**Streptococcus pyogenes manM (Putative mannose-specific phosphotransferase system component IIC)**

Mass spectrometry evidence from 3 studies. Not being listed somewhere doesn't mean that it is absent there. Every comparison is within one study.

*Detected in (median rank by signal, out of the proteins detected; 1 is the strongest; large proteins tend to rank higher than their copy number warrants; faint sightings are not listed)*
* cultured cells	no. 330 of 1200 (2 studies, 6 to 650)

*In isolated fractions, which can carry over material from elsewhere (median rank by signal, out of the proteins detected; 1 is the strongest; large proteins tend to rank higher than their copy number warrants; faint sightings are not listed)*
* cultured cells, extracellular vesicles	no. 31 of 650 (1 study)

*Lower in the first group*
* clpX deletion vs wild type [Streptococcus pyogenes MGAS10870 (emm3) cultures grown in THY broth to exponential phase]: 1.7-fold (n=3)